l(3)04053, Lethal (3) 04053, Drosophila melanogaster [Q9VNR6]

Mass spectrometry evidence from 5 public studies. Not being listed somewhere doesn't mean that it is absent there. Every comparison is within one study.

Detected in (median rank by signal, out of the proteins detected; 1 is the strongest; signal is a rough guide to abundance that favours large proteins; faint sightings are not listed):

• testis: no. 2600 of 5700 (1 study)
• prepupa: no. 3800 of 6900 (1 study)
• head: no. 3700 of 5800 (2 studies, 3600 to 3900)

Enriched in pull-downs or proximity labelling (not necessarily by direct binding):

• MIM-Emerald pull-down vs yw control pull-down [anti-GFP pull-downs from salivary glands of third instar Drosophila melanogaster larvae]: 4.6x (n=4)